DNAJC24 DnaJ homolog subfamily C member 24 in Homo sapiens

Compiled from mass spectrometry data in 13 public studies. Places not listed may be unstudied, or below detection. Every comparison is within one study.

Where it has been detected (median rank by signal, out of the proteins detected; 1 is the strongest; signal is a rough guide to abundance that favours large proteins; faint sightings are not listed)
PSN1 cells | no. 2900 of 8900 (1 study)
mammary xenograft tumor (Homo sapiens with Mus musculus) | no. 4100 of 8100 (1 study)
HMC3 cells | no. 4500 of 8200 (1 study)
HEK293T cells | no. 4300 of 6900 (2 studies, 3600 to 5000)
Flp-In 293 cells | no. 4900 of 7700 (1 study)

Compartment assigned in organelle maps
cytosol | HEK293 cells

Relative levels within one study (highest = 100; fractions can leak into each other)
haematopoietic and lymphoid cancer cell lines 100, autonomic ganglia cancer cell lines 87, pleura cancer cell lines 69, bone cancer cell lines 57, down to prostate cancer cell lines 31
T47D cells 100, SUM149PT cells 94, MDA-MB-157 cells 87, HCC38 cells 78, down to HCC1419 cells 51
Jurkat cells 100, PF-382 cells 88, DND-41 cells 80, A3 cells 78, down to COG-LL-394h cells 16

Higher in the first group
day 1 vs day 0 of neuronal differentiation [H9 human embryonic stem cells differentiating into induced neurons by NGN2 induction]: 1.6-fold (n=2)
day 2 vs day 0 of neuronal differentiation [H9 human embryonic stem cells differentiating into induced neurons by NGN2 induction]: 1.6-fold (n=2)
day 8 vs day 0 of neuronal differentiation [H9 human embryonic stem cells differentiating into induced neurons by NGN2 induction]: 1.4-fold (n=2)
day 10 vs day 0 of neuronal differentiation [H9 human embryonic stem cells differentiating into induced neurons by NGN2 induction]: 1.3-fold (n=2)

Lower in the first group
gemcitabine (20 nM, 24 h) vs untreated [human A375 melanoma cells]: 1.5-fold (n=3)
vemurafenib (24 h) vs untreated [human A375 melanoma cells]: 1.7-fold (n=3)
miR-34a vs negative control siRNA [human HEK293T cells]: 1.4-fold (n=5)
abasic-modified miR-34a vs negative control siRNA [human HEK293T cells]: 1.4-fold (n=5)
day 3 vs day 0 of neuronal induction, 2D culture [human ReNcell neural stem cells differentiated into neurons]: 1.4-fold (n=2)
day 3 vs day 0 of neuronal induction, 3D culture [human ReNcell neural stem cells differentiated into neurons]: 1.6-fold (n=2)
day 18 vs day 0 of neuronal induction, 3D culture [human ReNcell neural stem cells differentiated into neurons]: 1.5-fold (n=2)